Title: SF3A3 – Splicing factor 3a subunit 3, Equus caballus

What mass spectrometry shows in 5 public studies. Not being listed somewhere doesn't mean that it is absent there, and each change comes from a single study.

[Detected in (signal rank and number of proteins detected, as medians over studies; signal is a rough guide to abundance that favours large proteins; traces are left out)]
- myofibroblasts  rank 780 of 3200 (1 study)
- superficial digital flexor tendon  rank 1600 of 4600 (1 study)
- common digital extensor tendon  rank 1500 of 3800 (1 study)
- articular cartilage  rank 1400 of 3000 (1 study)
- endometrium  rank 1100 of 2000 (1 study)
- deep digital flexor tendon  rank 1700 of 3900 (1 study)
- right atrium  rank 2200 of 4800 (1 study)
- right ventricle  rank 2300 of 4600 (1 study)
- left atrium  rank 2300 of 4500 (1 study)
- left ventricle  rank 2400 of 4500 (1 study)